Lars – Leucyl-tRNA synthetase, Rattus norvegicus

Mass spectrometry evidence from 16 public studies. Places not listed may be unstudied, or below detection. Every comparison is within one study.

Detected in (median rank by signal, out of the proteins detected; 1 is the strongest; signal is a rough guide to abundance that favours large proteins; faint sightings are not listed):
• spermatocytes  no. 270 of 4300 (1 study)
• heart primordium  no. 400 of 7200 (1 study)
• Sertoli cells  no. 320 of 4400 (1 study)
• spermatids  no. 320 of 4200 (1 study)
• primitive heart tube  no. 450 of 7100 (1 study)
• neurointermediate lobe of pituitary  no. 480 of 7400 (2 studies, 440 to 530)
• thymus  no. 530 of 3800 (1 study)
• oligodendrocyte precursor cells  no. 560 of 3400 (1 study)
• PC12 cells  no. 760 of 3600 (1 study)
• R28 cells  no. 850 of 4200 (1 study)
• cardiomyocytes  no. 910 of 4700 (2 studies, 280 to 1600)
• cerebrospinal fluid  no. 590 of 990 (1 study)
• left atrium  no. 1500 of 5600 (1 study)
• right atrium  no. 1600 of 5700 (1 study)
• left ventricle  no. 1700 of 5400 (1 study)
• right ventricle  no. 1700 of 5300 (1 study)
• colon  no. 1200 of 1800 (1 study)
• heart left ventricle  no. 1700 of 3300 (2 studies, 1100 to 2400)

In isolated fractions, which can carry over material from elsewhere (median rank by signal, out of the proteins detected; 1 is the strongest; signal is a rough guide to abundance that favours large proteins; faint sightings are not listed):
• L6 myoblasts, membranes  no. 680 of 6200 (1 study)